## Protein containing PDZ domain a K-box domain and a TPR region (LOC103631990), Zea mays

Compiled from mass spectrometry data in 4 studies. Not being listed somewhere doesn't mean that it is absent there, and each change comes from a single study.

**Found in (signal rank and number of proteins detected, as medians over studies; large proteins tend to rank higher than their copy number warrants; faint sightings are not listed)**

leaf (Zea mays with Bipolaris maydis) | #88 of 680 (1 study)
leaf | #140 of 1500 (3 studies, 130 to 860)

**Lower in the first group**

PEG osmotic stress vs control in tolerant line, in leaves of popcorn maize seedlings of the osmotic-tolerant inbred line 1824-2: 1.9x (n=3)